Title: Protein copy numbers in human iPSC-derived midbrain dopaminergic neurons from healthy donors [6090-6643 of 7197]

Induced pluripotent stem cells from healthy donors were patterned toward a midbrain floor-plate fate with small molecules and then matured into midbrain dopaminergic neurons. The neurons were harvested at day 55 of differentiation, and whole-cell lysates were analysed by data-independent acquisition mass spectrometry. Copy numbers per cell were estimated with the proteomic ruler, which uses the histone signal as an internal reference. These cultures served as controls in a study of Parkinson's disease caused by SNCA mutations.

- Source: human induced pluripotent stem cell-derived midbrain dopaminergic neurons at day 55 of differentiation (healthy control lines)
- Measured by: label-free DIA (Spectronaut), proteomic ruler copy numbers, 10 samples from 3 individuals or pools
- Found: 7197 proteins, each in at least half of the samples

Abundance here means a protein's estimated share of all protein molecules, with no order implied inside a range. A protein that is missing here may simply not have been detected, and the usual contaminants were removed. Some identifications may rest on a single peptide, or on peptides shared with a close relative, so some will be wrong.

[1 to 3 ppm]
gene	name
ABCA3	Phospholipid-transporting ATPase ABCA3
ABCB10	ATP-binding cassette sub-family B member 10, mitochondrial
ABCB8	Mitochondrial potassium channel ATP-binding subunit
ABL1	Tyrosine-protein kinase ABL1
ABL2	Tyrosine-protein kinase ABL2
ABTB3	Ankyrin repeat- and BTB/POZ domain-containing protein 3
ACAP3	Arf-GAP with coiled-coil, ANK repeat and PH domain-containing protein 3
ACTR5	Actin-related protein 5
ACVR1B	Activin receptor type-1B
ADAM17	Disintegrin and metalloproteinase domain-containing protein 17
ADAM22	Disintegrin and metalloproteinase domain-containing protein 22
ADAM9	Disintegrin and metalloproteinase domain-containing protein 9
ADCY5	Adenylate cyclase type 5
ADCY6	Adenylate cyclase type 6
AEBP1	Adipocyte enhancer-binding protein 1
AFF4	AF4/FMR2 family member 4
AFTPH	Aftiphilin
AHCTF1	Protein ELYS
AJUBA	LIM domain-containing protein ajuba
AKAP9	A-kinase anchor protein 9
ALDH1L2	Mitochondrial 10-formyltetrahydrofolate dehydrogenase
AMIGO2	Amphoterin-induced protein 2
AMPD3	AMP deaminase 3
ANAPC4	Anaphase-promoting complex subunit 4
ANAPC5	Anaphase-promoting complex subunit 5
ANGEL2	Protein angel homolog 2
ANKIB1	Ankyrin repeat and IBR domain-containing protein 1
ANKRD40	Ankyrin repeat domain-containing protein 40
ANKRD44	Serine/threonine-protein phosphatase 6 regulatory ankyrin repeat subunit B
ANO6	Anoctamin-6
ANO8	Anoctamin-8
AP5Z1	AP-5 complex subunit zeta-1
APBB2	Amyloid beta precursor protein binding family B member 2
ARFGEF2	Brefeldin A-inhibited guanine nucleotide-exchange protein 2
ARHGAP24	Rho GTPase-activating protein 24
ARHGAP32	Rho GTPase-activating protein 32
ARID2	AT-rich interactive domain-containing protein 2
ARID4A	AT-rich interactive domain-containing protein 4A
ARNT2	Aryl hydrocarbon receptor nuclear translocator 2
ASB1	Ankyrin repeat and SOCS box protein 1
ASCC3	Activating signal cointegrator 1 complex subunit 3
ASIC1	Acid-sensing ion channel 1
ATAD2	ATPase family AAA domain-containing protein 2
ATG2B	Autophagy-related protein 2 homolog B
ATN1	Atrophin-1
ATP11B	Phospholipid-transporting ATPase IF
ATP11C	Phospholipid-transporting ATPase IG
ATP13A2	Polyamine-transporting ATPase 13A2
ATP2B2	Plasma membrane calcium-transporting ATPase 2
ATP7A	Copper-transporting ATPase 1
ATRX	Transcriptional regulator ATRX
ATXN1L	Ataxin-1-like
AUTS2	Autism susceptibility gene 2 protein
AZI2	5-azacytidine-induced protein 2
B3GALNT1	UDP-GalNAc:beta-1,3-N-acetylgalactosaminyltransferase 1
B4GALNT4	N-acetyl-beta-glucosaminyl-glycoprotein 4-beta-N-acetylgalactosaminyltransferase 1
B4GALT5	Beta-1,4-galactosyltransferase 5
BACH2	Transcription regulator protein BACH2
BAZ2A	Bromodomain adjacent to zinc finger domain protein 2A
BBS2	BBSome complex member BBS2
BBS9	Protein PTHB1
BBX	HMG box transcription factor BBX
BCLAF3	BCLAF1 and THRAP3 family member 3
BEND3	BEN domain-containing protein 3
BICD2	Protein bicaudal D homolog 2
BMPR2	Bone morphogenetic protein receptor type-2
BMS1	Ribosome biogenesis protein BMS1 homolog
BTAF1	TATA-binding protein-associated factor 172
BTBD2	BTB/POZ domain-containing protein 2
BTBD8	BTB/POZ domain-containing protein 8
BTN2A1	Butyrophilin subfamily 2 member A1
C1GALT1C1	C1GALT1-specific chaperone 1
C4A	Complement C4-A
CACTIN	Splicing factor Cactin
CACUL1	CDK2-associated and cullin domain-containing protein 1
CAMKK1	Calcium/calmodulin-dependent protein kinase kinase 1
CARMIL1	F-actin-uncapping protein LRRC16A
CARMIL2	Capping protein, Arp2/3 and myosin-I linker protein 2
CASKIN1	Caskin-1
CCDC120	Coiled-coil domain-containing protein 120
CCDC8	Coiled-coil domain-containing protein 8
CCDC82	Coiled-coil domain-containing protein 82
CDH10	Cadherin-10
CDH11	Cadherin-11
CDH4	Cadherin-4
CDK19	Cyclin-dependent kinase 19
CEBPZ	CCAAT/enhancer-binding protein zeta
CELSR3	Cadherin EGF LAG seven-pass G-type receptor 3
CEP170B	Centrosomal protein of 170 kDa protein B
CEP78	Centrosomal protein of 78 kDa
CFAP97	Cilia- and flagella-associated protein 97
CHD7	Chromodomain-helicase-DNA-binding protein 7
CHD8	Chromodomain-helicase-DNA-binding protein 8
CHPF2	Chondroitin sulfate glucuronyltransferase
CLK4	Dual specificity protein kinase CLK4
CNNM4	Metal transporter CNNM4
CNTN6	Contactin-6
CNTNAP4	Contactin-associated protein-like 4
CNTNAP5	Contactin-associated protein-like 5
COL4A1	Collagen alpha-1(IV) chain
COL4A2	Collagen alpha-2(IV) chain
COL6A2	Collagen alpha-2(VI) chain
CORIN	Atrial natriuretic peptide-converting enzyme
CRB2	Protein crumbs homolog 2
CREBBP	CREB-binding protein
CRTAC1	Cartilage acidic protein 1
CWC22	Pre-mRNA-splicing factor CWC22 homolog
CWC25	Pre-mRNA-splicing factor CWC25 homolog
CXCR4	C-X-C chemokine receptor type 4
CYP2U1	Cytochrome P450 2U1
DALRD3	DALR anticodon-binding domain-containing protein 3
DAPK3	Death-associated protein kinase 3
DCAF5	DDB1- and CUL4-associated factor 5
DCHS1	Protocadherin-16
DDX20	Probable ATP-dependent RNA helicase DDX20
DDX51	ATP-dependent RNA helicase DDX51
DDX55	ATP-dependent RNA helicase DDX55
DEF8	Differentially expressed in FDCP 8 homolog
DENND1A	DENN domain-containing protein 1A
DENND4B	DENN domain-containing protein 4B
DENND6A	Protein DENND6A
DET1	DET1 homolog
DGKZ	Diacylglycerol kinase zeta
DHX32	Putative pre-mRNA-splicing factor ATP-dependent RNA helicase DHX32
DIDO1	Death-inducer obliterator 1
DIPK1B	Divergent protein kinase domain 1B
DMD	Dystrophin
DNAAF3	Dynein axonemal assembly factor 3
DNAJC13	DnaJ homolog subfamily C member 13
DNAJC16	DnaJ homolog subfamily C member 16
DNMBP	Dynamin-binding protein
DOCK1	Dedicator of cytokinesis protein 1
DOCK4	Dedicator of cytokinesis protein 4
DOCK6	Dedicator of cytokinesis protein 6
DPH1	2-(3-amino-3-carboxypropyl)histidine synthase subunit 1
DPH2	2-(3-amino-3-carboxypropyl)histidine synthase subunit 2
DPP10	Inactive dipeptidyl peptidase 10
EBF3	Transcription factor COE3
EEIG2	EEIG family member 2
EFCAB7	EF-hand calcium-binding domain-containing protein 7
EFCC1	EF-hand and coiled-coil domain-containing protein 1
EIF2AK3	Eukaryotic translation initiation factor 2-alpha kinase 3
EIF2AK4	eIF-2-alpha kinase GCN2
EIF2D	Eukaryotic translation initiation factor 2D
ELF2	ETS-related transcription factor Elf-2
ELFN1	Protein ELFN1
EMSY	BRCA2-interacting transcriptional repressor EMSY
ENPP1	Ectonucleotide pyrophosphatase/phosphodiesterase family member 1
EPG5	Ectopic P granules protein 5 homolog
EPHA4	Ephrin type-A receptor 4
EPHB4	Ephrin type-B receptor 4
EPS8	Epidermal growth factor receptor kinase substrate 8
ERBB2	Receptor tyrosine-protein kinase erbB-2
ERCC4	DNA repair endonuclease XPF
ERCC5	DNA excision repair protein ERCC-5
ESS2	Splicing factor ESS-2 homolog
EZH2	Histone-lysine N-methyltransferase EZH2
F2R	Proteinase-activated receptor 1
FAAP100	Fanconi anemia core complex-associated protein 100
FAM114A1	Protein NOXP20
FAM120C	Constitutive coactivator of PPAR-gamma-like protein 2
FAM13C	Protein FAM13C
FAM171A1	Protein FAM171A1
FAM234B	Protein FAM234B
FBLN7	Fibulin-7
FBN2	Fibrillin-2
FBXL7	F-box/LRR-repeat protein 7
FBXO41	F-box only protein 41
FBXW8	F-box/WD repeat-containing protein 8
FGD1	FYVE, RhoGEF and PH domain-containing protein 1
FGFR1	Fibroblast growth factor receptor 1
FHIP1B	FHF complex subunit HOOK-interacting protein 1B
FNBP4	Formin-binding protein 4
FOCAD	Focadhesin
FOXJ3	Forkhead box protein J3
FOXO3	Forkhead box protein O3
FOXP2	Forkhead box protein P2
FPGS	Folylpolyglutamate synthase, mitochondrial
FRMD4A	FERM domain-containing protein 4A
FRS2	Fibroblast growth factor receptor substrate 2
FZR1	Fizzy-related protein homolog
GAB1	GRB2-associated-binding protein 1
GABBR1	Gamma-aminobutyric acid type B receptor subunit 1
GDPD5	Glycerophosphodiester phosphodiesterase domain-containing protein 5
GDPGP1	GDP-D-glucose phosphorylase 1
GLE1	mRNA export factor GLE1
GOLGA1	Golgin subfamily A member 1
GOLGB1	Golgin subfamily B member 1
GPATCH8	G patch domain-containing protein 8
GPRASP1	G-protein coupled receptor-associated sorting protein 1
GPRIN3	G protein-regulated inducer of neurite outgrowth 3
GRB10	Growth factor receptor-bound protein 10
GRIA1	Glutamate receptor 1
GRIA2	Glutamate receptor 2
GRIK2	Glutamate receptor ionotropic, kainate 2
GRIK3	Glutamate receptor ionotropic, kainate 3
GRM2	Metabotropic glutamate receptor 2
GRM7	Metabotropic glutamate receptor 7
GSE1	Genetic suppressor element 1
GTPBP10	GTP-binding protein 10
GTPBP2	GTP-binding protein 2
HACE1	E3 ubiquitin-protein ligase HACE1
HCN4	Potassium/sodium hyperpolarization-activated cyclic nucleotide-gated channel 4
HDAC4	Histone deacetylase 4
HDAC7	Histone deacetylase 7
HEATR1	HEAT repeat-containing protein 1
HEATR5B	HEAT repeat-containing protein 5B
HEATR6	HEAT repeat-containing protein 6
HIRA	Protein HIRA
HOOK1	Protein Hook homolog 1
HRC	Sarcoplasmic reticulum histidine-rich calcium-binding protein
HYCC1	Hyccin
HYCC2	Hyccin 2
IFT172	Intraflagellar transport protein 172 homolog
IFT80	Intraflagellar transport protein 80 homolog
IKZF4	Zinc finger protein Eos
ILDR2	Immunoglobulin-like domain-containing receptor 2
INPP5E	Phosphatidylinositol polyphosphate 5-phosphatase type IV
INTS2	Integrator complex subunit 2
INTS4	Integrator complex subunit 4
INTS5	Integrator complex subunit 5
INTS6	Integrator complex subunit 6
INTS8	Integrator complex subunit 8
IQCB1	IQ calmodulin-binding motif-containing protein 1
IRAK1	Interleukin-1 receptor-associated kinase 1
IREB2	Iron-responsive element-binding protein 2
IRS1	Insulin receptor substrate 1
ITIH5	Inter-alpha-trypsin inhibitor heavy chain H5
ITPKB	Inositol-trisphosphate 3-kinase B
ITPKC	Inositol-trisphosphate 3-kinase C
JAKMIP1	Janus kinase and microtubule-interacting protein 1
KANSL3	KAT8 regulatory NSL complex subunit 3
KAT5	Histone acetyltransferase KAT5
KAT6B	Histone acetyltransferase KAT6B
KCTD21	BTB/POZ domain-containing protein KCTD21
KDM2B	Lysine-specific demethylase 2B
KDM5B	Lysine-specific demethylase 5B
KEAP1	Kelch-like ECH-associated protein 1
KIAA1958	Uncharacterized protein KIAA1958
KIF11	Kinesin-like protein KIF11
KIF22	Kinesin-like protein KIF22
KIF2C	Kinesin-like protein KIF2C
KIFC1	Kinesin-like protein KIFC1
KIRREL1	Kin of IRRE-like protein 1
KLHDC4	Kelch domain-containing protein 4
KLHL11	Kelch-like protein 11
KLHL13	Kelch-like protein 13
KLHL25	Kelch-like protein 25
KLHL26	Kelch-like protein 26
KLHL36	Kelch-like protein 36
KRI1	Protein KRI1 homolog
L3MBTL3	Lethal(3)malignant brain tumor-like protein 3
LAMB1	Laminin subunit beta-1
LARP4	La-related protein 4
LGI1	Leucine-rich glioma-inactivated protein 1
LGR4	Leucine-rich repeat-containing G-protein coupled receptor 4
LIMD1	LIM domain-containing protein 1
LIPE	Hormone-sensitive lipase
LONP2	Lon protease homolog 2, peroxisomal
LOXL1	Lysyl oxidase homolog 1
LRBA	Lipopolysaccharide-responsive and beige-like anchor protein
LRFN1	Leucine-rich repeat and fibronectin type III domain-containing protein 1
LRIF1	Ligand-dependent nuclear receptor-interacting factor 1
LRRC24	Leucine-rich repeat-containing protein 24
LRRC41	Leucine-rich repeat-containing protein 41
LRRC42	Leucine-rich repeat-containing protein 42
LRRC8A	Volume-regulated anion channel subunit LRRC8A
LRRC8D	Volume-regulated anion channel subunit LRRC8D
LRRN1	Leucine-rich repeat neuronal protein 1
LRRTM3	Leucine-rich repeat transmembrane neuronal protein 3
LSG1	Large subunit GTPase 1 homolog
LTN1	E3 ubiquitin-protein ligase listerin
MALT1	Mucosa-associated lymphoid tissue lymphoma translocation protein 1
MAN2A2	Alpha-mannosidase 2x
MAP3K7	Mitogen-activated protein kinase kinase kinase 7
MAP4K3	Mitogen-activated protein kinase kinase kinase kinase 3
MAP9	Microtubule-associated protein 9
MAPK11	Mitogen-activated protein kinase 11
MARCHF6	E3 ubiquitin-protein ligase MARCHF6
MAST1	Microtubule-associated serine/threonine-protein kinase 1
MCM3AP	Germinal-center associated nuclear protein
MDGA1	MAM domain-containing glycosylphosphatidylinositol anchor protein 1
MED15	Mediator of RNA polymerase II transcription subunit 15
MED24	Mediator of RNA polymerase II transcription subunit 24
METTL13	eEF1A lysine and N-terminal methyltransferase
MGAT4B	Alpha-1,3-mannosyl-glycoprotein 4-beta-N-acetylglucosaminyltransferase B
MGME1	Mitochondrial genome maintenance exonuclease 1
MIA2	Melanoma inhibitory activity protein 2
MIB1	E3 ubiquitin-protein ligase MIB1
MICU3	Calcium uptake protein 3, mitochondrial
MINDY2	Ubiquitin carboxyl-terminal hydrolase MINDY-2
MINK1	Misshapen-like kinase 1
MNAT1	CDK-activating kinase assembly factor MAT1
MON1A	Vacuolar fusion protein MON1 homolog A
MOV10	Helicase MOV-10
MPDZ	Multiple PDZ domain protein
MPP7	MAGUK p55 subfamily member 7
MSH3	DNA mismatch repair protein Msh3
MTMR12	Myotubularin-related protein 12
MTNAP1	Mitochondrial nucleoid-associated protein 1
MTSS1	Protein MTSS 1
MYOF	Myoferlin
N4BP2	NEDD4-binding protein 2
N4BP3	NEDD4-binding protein 3
NBEAL1	Neurobeachin-like protein 1
NCAN	Neurocan core protein
NCAPG	Condensin complex subunit 3
NCKIPSD	NCK-interacting protein with SH3 domain
NEK3	Serine/threonine-protein kinase Nek3
NELL2	Protein kinase C-binding protein NELL2
NF1	Neurofibromin
NFKB1	Nuclear factor NF-kappa-B p105 subunit
NFKB2	Nuclear factor NF-kappa-B p100 subunit
NFXL1	NF-X1-type zinc finger protein NFXL1
NIPBL	Nipped-B-like protein
NKTR	NK-tumor recognition protein
NLGN1	Neuroligin-1
NLRX1	NLR family member X1
NOC3L	Nucleolar complex protein 3 homolog
NOL6	Nucleolar protein 6
NOMO3/NOMO2	BOS complex subunit NOMO3
NOP14	Nucleolar protein 14
NOS1AP	Carboxyl-terminal PDZ ligand of neuronal nitric oxide synthase protein
NPC1	NPC intracellular cholesterol transporter 1
NTRK2	BDNF/NT-3 growth factors receptor
NUSAP1	Nucleolar and spindle-associated protein 1
OBI1	ORC ubiquitin ligase 1
OBSL1	Obscurin-like protein 1
ODF2	Outer dense fiber protein 2
OPHN1	Oligophrenin-1
OSBPL3	Oxysterol-binding protein-related protein 3
OSBPL5	Oxysterol-binding protein-related protein 5
OTUD7B	OTU domain-containing protein 7B
OXR1	Oxidation resistance protein 1
PAAT	ATPase PAAT
PAN3	PAN2-PAN3 deadenylation complex subunit PAN3
PAOX	Peroxisomal N(1)-acetyl-spermine/spermidine oxidase
PARN	Poly(A)-specific ribonuclease PARN
PCDH10	Protocadherin-10
PCDH17	Protocadherin-17
PCDH9	Protocadherin-9
PCDHB15	Protocadherin beta-15
PCDHB2	Protocadherin beta-2
PCDHGC3	Protocadherin gamma-C3
PCM1	Pericentriolar material 1 protein
PCSK6	Proprotein convertase subtilisin/kexin type 6
PDCD11	Protein RRP5 homolog
PDE1C	Dual specificity calcium/calmodulin-dependent 3',5'-cyclic nucleotide phosphodiesterase 1C
PDE2A	cGMP-dependent 3',5'-cyclic phosphodiesterase
PDE4D	3',5'-cyclic-AMP phosphodiesterase 4D
PEX13	Peroxisomal membrane protein PEX13
PEX6	Peroxisomal ATPase PEX6
PHC1	Polyhomeotic-like protein 1
PHC3	Polyhomeotic-like protein 3
PHF21B	PHD finger protein 21B
PHKA2	Phosphorylase b kinase regulatory subunit alpha, liver isoform
PHRF1	PHD and RING finger domain-containing protein 1
PI4KB	Phosphatidylinositol 4-kinase beta
PIGO	GPI ethanolamine phosphate transferase 3, catalytic subunit
PIK3C2B	Phosphatidylinositol 4-phosphate 3-kinase C2 domain-containing subunit beta
PIK3R2	Phosphatidylinositol 3-kinase regulatory subunit beta
PISD	Phosphatidylserine decarboxylase proenzyme, mitochondrial
PKN1	Serine/threonine-protein kinase N1
PLCD3	1-phosphatidylinositol 4,5-bisphosphate phosphodiesterase delta-3
PLCL2	Inactive phospholipase C-like protein 2
PLEKHA8	Pleckstrin homology domain-containing family A member 8
PLEKHM2	Pleckstrin homology domain-containing family M member 2
PLPPR4	Phospholipid phosphatase-related protein type 4
PLXNA2	Plexin-A2
PMS2	Mismatch repair endonuclease PMS2
PNMA6F	Paraneoplastic antigen Ma6F
PNPLA6	Patatin-like phospholipase domain-containing protein 6
POLR3B	DNA-directed RNA polymerase III subunit RPC2
POMT1	Protein O-mannosyl-transferase 1
PPFIA1	Liprin-alpha-1
PRIM1	DNA primase small subunit
PRIM2	DNA primase large subunit
PRKCQ	Protein kinase C theta type
PRKG1	cGMP-dependent protein kinase 1
PROSER1	Proline and serine-rich protein 1
PRPH	Peripherin
PSD	PH and SEC7 domain-containing protein 1
PSTPIP2	Proline-serine-threonine phosphatase-interacting protein 2
PTPRN	Receptor-type tyrosine-protein phosphatase-like N
PYGO1	Pygopus homolog 1
RAB11FIP1	Rab11 family-interacting protein 1
RADIL	Ras-associating and dilute domain-containing protein
RAPGEF1	Rap guanine nucleotide exchange factor 1
RAPGEF2	Rap guanine nucleotide exchange factor 2
RAPGEF6	Rap guanine nucleotide exchange factor 6
RASA3	Ras GTPase-activating protein 3
RASAL2	Ras GTPase-activating protein nGAP
RB1CC1	RB1-inducible coiled-coil protein 1
REL	Proto-oncogene c-Rel
REPIN1	DNA-binding protein REPIN1
RERE	Arginine-glutamic acid dipeptide repeats protein
RFX1	MHC class II regulatory factor RFX1
RFXAP	Regulatory factor X-associated protein
RGS12	Regulator of G-protein signaling 12
RHOBTB3	Rho-related BTB domain-containing protein 3
RHPN2	Rhophilin-2
RIMS2	Regulating synaptic membrane exocytosis protein 2
RIPK1	Receptor-interacting serine/threonine-protein kinase 1
RNASEL	2-5A-dependent ribonuclease
RNF139	E3 ubiquitin-protein ligase RNF139
ROBO2	Roundabout homolog 2
RSBN1L	Lysine-specific demethylase RSBN1L
RTL1	Retrotransposon-like protein 1
RUSC1	AP-4 complex accessory subunit RUSC1
SBF2	Myotubularin-related protein 13
SBNO1	Protein strawberry notch homolog 1
SCAP	Sterol regulatory element-binding protein cleavage-activating protein
SCAPER	S phase cyclin A-associated protein in the endoplasmic reticulum
SCN2A	Sodium channel protein type 2 subunit alpha
SCPEP1	Retinoid-inducible serine carboxypeptidase
SCUBE1	Signal peptide, CUB and EGF-like domain-containing protein 1
SCUBE2	Signal peptide, CUB and EGF-like domain-containing protein 2
SEMA4C	Semaphorin-4C
SEMA4G	Semaphorin-4G
SENP1	Sentrin-specific protease 1
SESN1	Sestrin-1
SETD1A	Histone-lysine N-methyltransferase SETD1A
SGCE	Epsilon-sarcoglycan
SH2B2	SH2B adapter protein 2
SH3BP4	SH3 domain-binding protein 4
SH3RF1	E3 ubiquitin-protein ligase SH3RF1
SHC3	SHC-transforming protein 3
SIDT2	SID1 transmembrane family member 2
SIRPA	Tyrosine-protein phosphatase non-receptor type substrate 1
SIRT1	NAD-dependent protein deacetylase sirtuin-1
SLC12A4	Solute carrier family 12 member 4
SLC12A9	Solute carrier family 12 member 9
SLC20A2	Sodium-dependent phosphate transporter 2
SLC30A5	Proton-coupled zinc antiporter SLC30A5
SLC38A10	Solute carrier family 38 member 10
SLC39A14	Metal cation symporter ZIP14
SLC44A5	Choline transporter-like protein 5
SLC45A1	Proton-associated sugar transporter A
SLC5A3	Sodium/myo-inositol cotransporter
SLITRK1	SLIT and NTRK-like protein 1
SLMAP	Sarcolemmal membrane-associated protein
SLU7	Pre-mRNA-splicing factor SLU7
SMCR8	Guanine nucleotide exchange protein SMCR8
SMG6	Telomerase-binding protein EST1A
SMPD2	Sphingomyelin phosphodiesterase 2
SNX14	Sorting nexin-14
SNX8	Sorting nexin-8
SOBP	Sine oculis-binding protein homolog
SORBS1	Sorbin and SH3 domain-containing protein 1
SOX5	Transcription factor SOX-5
SP2	Transcription factor Sp2
SPATS2	Spermatogenesis-associated serine-rich protein 2
SPTY2D1	Protein SPT2 homolog
SREBF2	Sterol regulatory element-binding protein 2
SSH1	Protein phosphatase Slingshot homolog 1
SSH2	Protein phosphatase Slingshot homolog 2
STAT2	Signal transducer and activator of transcription 2
STIM2	Stromal interaction molecule 2
STK11IP	Serine/threonine-protein kinase 11-interacting protein
STK3	Serine/threonine-protein kinase 3
STON2	Stonin-2
STRA6	Receptor for retinol uptake STRA6
STXBP2	Syntaxin-binding protein 2
SUV39H2	Histone-lysine N-methyltransferase SUV39H2
SVIL	Supervillin
SYBU	Syntabulin
SYNGAP1	Ras/Rap GTPase-activating protein SynGAP
TAB3	TGF-beta-activated kinase 1 and MAP3K7-binding protein 3
TACC2	Transforming acidic coiled-coil-containing protein 2
TAF2	Transcription initiation factor TFIID subunit 2
TANK	TRAF family member-associated NF-kappa-B activator
TBC1D1	TBC1 domain family member 1
TBC1D19	TBC1 domain family member 19
TCF20	Transcription factor 20
TCTN1	Tectonic-1
TCTN2	Tectonic-2
TENM3	Teneurin-3
TENM4	Teneurin-4
TGFB2	Transforming growth factor beta-2 proprotein
TGS1	Trimethylguanosine synthase
TLN2	Talin-2
TMCC2	Transmembrane and coiled-coil domains protein 2
TNIP1	TNFAIP3-interacting protein 1
TNS3	Tensin-3
TOP3B	DNA topoisomerase 3-beta-1
TOX	Thymocyte selection-associated high mobility group box protein TOX
TRAF3IP1	TRAF3-interacting protein 1
TRAF4	TNF receptor-associated factor 4
TRAF7	E3 ubiquitin-protein ligase TRAF7
TRAPPC10	Trafficking protein particle complex subunit 10
TRAPPC14	Trafficking protein particle complex subunit 14
TRIM26	Tripartite motif-containing protein 26
TRIM5	Tripartite motif-containing protein 5
TRIM56	E3 ubiquitin-protein ligase TRIM56
TRIM67	Tripartite motif-containing protein 67
TRIOBP	TRIO and F-actin-binding protein
TRRAP	Transformation/transcription domain-associated protein
TSC1	Hamartin
TSR3	18S rRNA aminocarboxypropyltransferase
TTC14	Tetratricopeptide repeat protein 14
TTC17	Tetratricopeptide repeat protein 17
TTC27	Tetratricopeptide repeat protein 27
TUBGCP4	Gamma-tubulin complex component 4
TUT4	Terminal uridylyltransferase 4
TXNDC16	Thioredoxin domain-containing protein 16
TYW1	S-adenosyl-L-methionine-dependent tRNA 4-demethylwyosine synthase TYW1
UBAP2	Ubiquitin-associated protein 2
UBE3D	E3 ubiquitin-protein ligase E3D
UBR1	E3 ubiquitin-protein ligase UBR1
UBR5	E3 ubiquitin-protein ligase UBR5
UHRF1	E3 ubiquitin-protein ligase UHRF1
URI1	Unconventional prefoldin RPB5 interactor 1
USP3	Ubiquitin carboxyl-terminal hydrolase 3
USP35	Ubiquitin carboxyl-terminal hydrolase 35
USP6NL	USP6 N-terminal-like protein
UTP14A	U3 small nucleolar RNA-associated protein 14 homolog A
UVRAG	UV radiation resistance-associated gene protein
VPS13A	Intermembrane lipid transfer protein VPS13A
VPS39	Vam6/Vps39-like protein
VPS50	Syndetin
VPS54	Vacuolar protein sorting-associated protein 54
VPS8	Vacuolar protein sorting-associated protein 8 homolog
VPS9D1	VPS9 domain-containing protein 1
WAPL	Wings apart-like protein homolog
WDCP	WD repeat and coiled-coil-containing protein
WDR3	WD repeat-containing protein 3
WDR59	GATOR2 complex protein WDR59
WDR75	WD repeat-containing protein 75
WDR81	WD repeat-containing protein 81
WDSUB1	WD repeat, SAM and U-box domain-containing protein 1
WHR1	Winged helix repair factor 1
WIPI1	WD repeat domain phosphoinositide-interacting protein 1
WNT9A	Protein Wnt-9a
XPO4	Exportin-4
XPO6	Exportin-6
YBX2	Y-box-binding protein 2
ZBED5	Zinc finger BED domain-containing protein 5
ZBTB10	Zinc finger and BTB domain-containing protein 10
ZBTB14	Zinc finger and BTB domain-containing protein 14
ZC3H7A	Zinc finger CCCH domain-containing protein 7A
ZC3HAV1	Zinc finger CCCH-type antiviral protein 1
ZDHHC5	Palmitoyltransferase ZDHHC5
ZER1	Protein zer-1 homolog
ZFP64	Zinc finger protein 64
ZGPAT	Zinc finger CCCH-type with G patch domain-containing protein
ZKSCAN8	Zinc finger protein with KRAB and SCAN domains 8
ZMYM3	Zinc finger MYM-type protein 3
ZMYM4	Zinc finger MYM-type protein 4
ZNF358	Zinc finger protein 358
ZNF48	Zinc finger protein 48
ZNF516	Zinc finger protein 516
ZNF574	Zinc finger protein 574
ZNF660	Zinc finger protein 660
ZNF800	Zinc finger protein 800